AGA – N(4)-(Beta-N-acetylglucosaminyl)-L-asparaginase, Macaca mulatta

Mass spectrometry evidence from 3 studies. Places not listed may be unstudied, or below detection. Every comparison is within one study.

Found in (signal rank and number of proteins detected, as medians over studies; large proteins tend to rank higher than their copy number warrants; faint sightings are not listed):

  seminal plasma | no. 95 of 1600 (1 study)
  thyroid gland | no. 970 of 5000 (1 study)
  pituitary gland | no. 2500 of 7200 (1 study)
  thymus | no. 2600 of 6800 (1 study)
  adrenal gland | no. 2700 of 7100 (1 study)
  skin of back | no. 2600 of 5300 (1 study)
  kidney | no. 2800 of 5900 (1 study)
  ovary | no. 2700 of 4400 (1 study)
  cecum | no. 3500 of 6500 (1 study)
  stomach | no. 3800 of 6600 (1 study)
  duodenum | no. 3600 of 5900 (1 study)

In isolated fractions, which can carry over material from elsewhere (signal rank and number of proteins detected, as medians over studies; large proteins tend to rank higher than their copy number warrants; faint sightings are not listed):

  amniotic fluid, depleted of abundant proteins | no. 200 of 1300 (1 study)

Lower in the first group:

  gestation day 110 vs day 85, in albumin-depleted amniotic fluid from pregnant rhesus macaques: 1.4-fold (n=7)
  gestation day 135 vs day 85, in albumin-depleted amniotic fluid from pregnant rhesus macaques: 1.5-fold (n=7)